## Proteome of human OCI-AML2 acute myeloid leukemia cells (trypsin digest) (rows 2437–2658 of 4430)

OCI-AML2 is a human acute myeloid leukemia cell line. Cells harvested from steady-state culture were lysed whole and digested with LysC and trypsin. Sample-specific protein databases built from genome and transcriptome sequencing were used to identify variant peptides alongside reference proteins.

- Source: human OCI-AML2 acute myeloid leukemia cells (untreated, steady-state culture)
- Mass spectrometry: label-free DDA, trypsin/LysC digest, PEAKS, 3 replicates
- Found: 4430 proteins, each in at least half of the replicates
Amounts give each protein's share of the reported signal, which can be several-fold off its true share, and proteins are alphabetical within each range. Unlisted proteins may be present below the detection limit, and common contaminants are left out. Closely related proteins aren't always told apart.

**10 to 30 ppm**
- AAK1
- AAR2
- ACADSB
- ADA2
- ADD2
- ADPGK
- AK1
- ANAPC1
- ANKRD13A
- ANKS1A
- ANXA6
- APOOL
- ARF6
- ARID1B
- ARL6IP5
- ARMC8
- ARMC9
- ARRB2
- ATP6V0D1
- ATXN2
- BAG4
- BAG5
- BCCIP
- BCL2L13
- BDH2
- BICD2
- BLM
- BLOC1S4
- BOD1L1
- BRPF1
- BUD13
- C8orf33
- CAMK1
- CARM1
- CCDC22
- CCDC93
- CDC123
- CDC27
- CEP170
- CHMP5
- CHP1
- CLCC1
- COA1
- COG7
- COPS4
- COX7C
- CSTF2T
- CUSTOS
- CWC22
- DCTD
- DDX17
- DDX31
- DDX54
- DFFA
- DHX33
- DOCK7
- DPY30
- DUS1L
- DUSP23
- ECSIT
- EHMT1
- EHMT2
- EIF2B5
- EMSY
- ERCC5
- ERI3
- ETFDH
- EXOC3
- F11R
- FADD
- FAM91A1
- FCER1G
- FCF1
- FNDC3A
- FSAF1
- FTO
- G3BP2
- GBF1
- GCLM
- GLIPR2
- GOLGA2
- GRAMD4
- GTF3C2
- HDDC3
- HECTD1
- HOOK3
- IGBP1
- ILVBL
- INIP
- INPPL1
- ITGB7
- IVNS1ABP
- JMJD6
- KBTBD11
- KDM3A
- KIN
- KTI12
- LDAH
- LEMD2
- LEO1
- LIMD2
- LIPA
- LPCAT4
- LRSAM1
- LUC7L
- MAN2A1
- MAZ
- MCCC2
- MCU
- MED17
- METTL16
- Mgu
- MORF4L2
- MRGBP
- MSH3
- MTOR
- MTRES1
- MYO9B
- N4BP1
- NCDN
- NCOR2
- NCS1
- NDUFAF3
- NFATC2IP
- NFRKB
- NFU1
- NFYC
- NIPSNAP3A
- NOP9
- NSD2
- NSMCE2
- NSMCE3
- NT5C
- NT5C2
- NTMT1
- NUB1
- NUDT2
- NUMA1
- NUP107
- OVCA2
- P2RX4
- PAIP1
- PATL1
- PDP1
- PDXP
- PEPD
- PGRMC1
- PNISR
- POLR2D
- POLR2I
- PPA2
- PPM1F
- PPP2R5A
- PPP4R3A
- PRCP
- PRR12
- RAB11B
- RAB5A
- RABEP2
- RABIF
- RAC1
- RALA
- RBM33
- RBM42
- RBMX2
- RDH11
- RDH13
- RFX5
- RGS10
- RIOK1
- RNF114
- RNF5
- RPAP1
- RRP7A
- RSBN1L
- SCAF8
- SCO2
- SEC24D
- SEC31A
- SERPINB6
- SF3B4
- SHC1
- SLC2A1
- SLU7
- SMIM12
- SNRNP27
- SNX27
- SPG21
- SPI1
- STX18
- STX8
- SWAP70
- TAP1
- TARS2
- TBK1
- TCIRG1
- TERF2
- TESC
- TIMM8A
- TMED5
- TRAPPC5
- TRIAP1
- TRIM24
- TRMT2A
- TRMT61A
- TRNT1
- TRUB1
- TSC2
- UBA7
- UBE4A
- UCK2
- URB1
- USP13
- USP4
- WDR55
- YAF2
- YIPF4
- YKT6
- ZC3HAV1
- ZNF217
- ZW10
- ZZEF1